Bacteroides thetaiotaomicron BT_0550 – Putative glycerophosphodiester phosphodiesterase [Q8AAB5]

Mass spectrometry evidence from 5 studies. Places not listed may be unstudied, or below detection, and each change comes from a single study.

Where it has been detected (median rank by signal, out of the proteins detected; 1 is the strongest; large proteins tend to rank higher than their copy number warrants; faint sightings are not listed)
- cultured cells: no. 380 of 1900 (4 studies, 340 to 480)
- cultured cells (Bacteroides thetaiotaomicron with Agathobacter rectalis): no. 400 of 2000 (1 study)

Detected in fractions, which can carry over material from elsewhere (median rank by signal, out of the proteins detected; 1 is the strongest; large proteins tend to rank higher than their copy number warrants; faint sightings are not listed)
- cultured cells, outer membrane vesicles: no. 160 of 760 (1 study)